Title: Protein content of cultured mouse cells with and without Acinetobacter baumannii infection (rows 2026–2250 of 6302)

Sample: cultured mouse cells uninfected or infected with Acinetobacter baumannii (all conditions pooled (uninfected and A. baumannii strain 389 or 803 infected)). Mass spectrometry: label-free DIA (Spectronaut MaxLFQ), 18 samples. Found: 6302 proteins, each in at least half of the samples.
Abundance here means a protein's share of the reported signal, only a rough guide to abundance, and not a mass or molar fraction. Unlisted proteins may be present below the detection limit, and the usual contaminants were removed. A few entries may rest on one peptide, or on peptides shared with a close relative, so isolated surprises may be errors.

rank	symbol	accession	amount (ppm)
2026	Commd2	Q8BXC6	57
2027	Larp4b	Q6A0A2	57
2028	Mesd	Q9ERE7	57
2029	Fah	P35505	57
2030	Mre11	Q61216	57
2031	U2surp	Q6NV83	57
2032	Ptgr3	Q8BGC4	57
2033	Nup35	Q8R4R6	56
2034	Adam8	Q05910	56
2035	Emc2	Q9CRD2	56
2036	Mettl7a1	A0A2R8VK72	56
2037	Poldip2	Q91VA6	56
2038	Smarcc2	Q6PDG5	56
2039	Dok3	Q9QZK7	56
2040	Pik3c2a	Q61194	56
2041	Tpx2	A2APB8	56
2042	Zc3h11a	Q6NZF1	56
2043	Chaf1a	Q9QWF0	56
2044	Osbp	Q3B7Z2	56
2045	Prrc2a	Q7TSC1	56
2046	Dhcr7	O88455	56
2047	Acyp1	P56376	56
2048	Znf622	Q91VY9	56
2049	Adrm1	Q9JKV1	56
2050	Gigyf2	Q6Y7W8	56
2051	Dnajc13	G3X922	56
2052	Mrps26	Q80ZS3	56
2053	Gmip	Q6PGG2	55
2054	Lsm7	Q9CQQ8	55
2055	Elp3	Q9CZX0	55
2056	Ppil1	Q9D0W5	55
2057	Ddx46	Q569Z5	55
2058	Srpk1	O70551	55
2059	Mcmbp	Q8R3C0	55
2060	Acox3	Q9EPL9	55
2061	Fuca1	Q99LJ1	55
2062	Ppp3cb	P48453	55
2063	Srrm1	Q52KI8	55
2064	Ndufs5	Q99LY9	55
2065	Ap3s1	Q9DCR2	55
2066	Stx8	O88983	55
2067	Tmx3	Q8BXZ1	55
2068	Pwp2	Q8BU03	55
2069	Abcd3	P55096	55
2070	Ogt	Q8CGY8	55
2071	Pilra	Q2YFS3	55
2072	Sin3a	Q60520	55
2073	Apoo	Q9DCZ4	55
2074	Pura	P42669	54
2075	Arih1	Q9Z1K5	54
2076	Golgb1	E9PVZ8	54
2077	Prrc1	Q3UPH1	54
2078	Ube3a	O08759	54
2079	Paf1	Q8K2T8	54
2080	Oasl1	Q8VI94	54
2081	Psip1	Q99JF8	54
2082	Nop9	Q8BMC4	54
2083	Atp13a1	Q9EPE9	54
2084	Nmd3	Q99L48	54
2085	Dnajc9	Q91WN1	54
2086	Alcam	Q61490	54
2087	Rbm28	Q8CGC6	54
2088	Ndufc2	Q9CQ54	54
2089	Ndufa7	Q9Z1P6	54
2090	Clint1	Q5SUH6	54
2091	Mms19	Q9D071	54
2092	Fmnl3	Q6ZPF4	54
2093	Frg1	P97376	54
2094	Galk2	Q68FH4	54
2095	Rad23a	P54726	54
2096	Polr2m	A0A3B2WBC6	54
2097	Dtymk	P97930	54
2098	Mtss1	Q8R1S4	54
2099	Nup133	Q8R0G9	54
2100	Ubqln4	Q99NB8	53
2101	Dr1	Q91WV0	53
2102	Ppp4r1	Q8K2V1	53
2103	Txlna	Q6PAM1	53
2104	Senp3	Q9EP97	53
2105	Sting1	Q3TBT3	53
2106	Emg1	O35130	53
2107	Lnpk	Q7TQ95	53
2108	Mgat2	Q921V5	53
2109	Asap1	Q9QWY8	53
2110	Ifitm2	Q99J93	53
2111	Pdk3	Q922H2	53
2112	Rbm25	B2RY56	53
2113	Hibch	Q8QZS1	53
2114	Vrk2	Q8BN21	53
2115	Gmppa	Q922H4	53
2116	Vamp3	P63024	53
2117	Slc39a4	Q78IQ7	53
2118	Adam17	Q9Z0F8	53
2119	Csnk2a2	O54833	53
2120	Abcd1	P48410	53
2121	Zyx	Q62523	53
2122	Utp15	Q8C7V3	53
2123	Arfgap1	Q9EPJ9	53
2124	Msr1	P30204	53
2125	Dhrs9	Q58NB6	53
2126	Setd3	Q91WC0	53
2127	Rab31	Q921E2	53
2128	Strn	O55106	53
2129	Mrpl13	Q9D1P0	52
2130	Plgrkt	Q9D3P8	52
2131	Nup153	E9Q3G8	52
2132	S100a11	P50543	52
2133	Aldh3a2	P47740	52
2134	Dpp9	Q8BVG4	52
2135	Pofut1	Q91ZW2	52
2136	Txnip	Q8BG60	52
2137	Acsl5	Q8JZR0	52
2138	Nvl	Q9DBY8	52
2139	Otulin	Q3UCV8	52
2140	Txnrd3	Q99MD6	52
2141	Thoc6	Q5U4D9	52
2142	Gtf2f2	Q8R0A0	52
2143	Slc15a3	Q8BPX9	52
2144	Rab3gap1	Q80UJ7	52
2145	Pitpnb	P53811	52
2146	Dohh	Q99LN9	52
2147	Smarce1	O54941	52
2148	Chkb	O55229	52
2149	Rab3d	P35276	52
2150	Mrps35	Q8BJZ4	52
2151	Cpox	P36552	52
2152	Tspo	P50637	52
2153	Gatad2a	Q8CHY6	51
2154	Tmem214	Q8BM55	51
2155	Mphosph10	Q810V0	51
2156	Dhx30	Q99PU8	51
2157	Hpf1	Q8CFE2	51
2158	Nip7	Q9CXK8	51
2159	Hells	Q60848	51
2160	Dnaja2	Q9QYJ0	51
2161	Micos13	Q8R404	51
2162	Ipo4	Q8VI75	51
2163	Shc1	P98083	51
2164	Impdh1	P50096	51
2165	Rwdd4	Q9CPR1	51
2166	Pitrm1	Q8K411	51
2167	Tns3	Q5SSZ5	51
2168	Rab32	Q9CZE3	51
2169	Mcl1	P97287	51
2170	Nup54	Q8BTS4	51
2171	Usp47	Q8BY87	51
2172	Faf2	Q3TDN2	51
2173	Mrpl15	Q9CPR5	51
2174	Rnmt	Q9D0L8	51
2175	Wdfy4	E9Q2M9	50
2176	Dync1i2	O88487	50
2177	Cbx5	Q61686	50
2178	Oga	Q9EQQ9	50
2179	Unc45a	Q99KD5	50
2180	Tmem109	Q3UBX0	50
2181	Denr	Q9CQJ6	50
2182	Ciao2a	Q9DCL2	50
2183	Mrpl39	Q9JKF7	50
2184	Rexo2	Q9D8S4	50
2185	Sec24d	Q6NXL1	50
2186	Trappc4	Q9ES56	50
2187	Pstpip1	A0A0R4J0P5	50
2188	Trappc11	B2RXC1	50
2189	Hspa4l	P48722	50
2190	Aldh1l1	Q8R0Y6	50
2191	Ppat	Q8CIH9	50
2192	Nle1	Q8VEJ4	50
2193	Rasa3	Q60790	50
2194	Prpf3	Q922U1	50
2195	Pcx	E9QPD7	50
2196	Sptan1	A3KGU5	50
2197	Dhrs4	Q99LB2	50
2198	Nnt	Q61941	50
2199	Pnpt1	Q8K1R3	50
2200	Ckap4	Q8BMK4	50
2201	Ano10	Q8BH79	50
2202	Sephs1	Q8BH69	50
2203	Sphk2	Q9JIA7	50
2204	Slc6a6	O35316	50
2205	Arhgef7	Q9ES28	50
2206	Cbx1	P83917	50
2207	Mrpl14	Q9D1I6	50
2208	Bag2	Q91YN9	50
2209	Ufl1	Q8CCJ3	50
2210	Crk	Q64010	50
2211	Yme1l1	O88967	50
2212	Commd3	Q63829	50
2213	Ddx24	Q9ESV0	50
2214	Pdlim7	Q3TJD7	49
2215	Vps35l	Q8BWQ6	49
2216	Tbcd	Q8BYA0	49
2217	Apool	Q78IK4	49
2218	Tbcc	Q8VCN9	49
2219	Decr1	Q9CQ62	49
2220	Ppp2r1b	Q7TNP2	49
2221	Mfsd10	Q9D2V8	49
2222	Sec11c	Q9D8V7	49
2223	Rbm42	Q91V81	49
2224	Hyi	Q8R1F5	49
2225	Atad3a	Q925I1	49
2226	Lamtor2	Q9JHS3	49
2227	Exosc2	Q8VBV3	49
2228	Fndc3b	Q6NWW9	49
2229	Fam98b	Q80VD1	49
2230	Ndufb7	Q9CR61	49
2231	Ppp1r9b	Q6R891	49
2232	C1qa	P98086	49
2233	Sms	P97355	49
2234	Ptk2	P34152	49
2235	Plaa	P27612	49
2236	Gne	Q91WG8	49
2237	Fkbp15	Q6P9Q6	49
2238	Tap1	P21958	49
2239	Map4k4	A0A0A6YWM8	49
2240	Camk1	Q91YS8	49
2241	Strip1	Q8C079	49
2242	Sec13	Q9D1M0	49
2243	Mdn1	A2ANY6	49
2244	Themis2	Q91YX0	48
2245	Dnph1	Q80VJ3	48
2246	Mrps24	Q9CQV5	48
2247	Rfc3	Q8R323	48
2248	Mrpl22	Q8BU88	48
2249	Vps28	Q9D1C8	48
2250	Spi1	P17433	48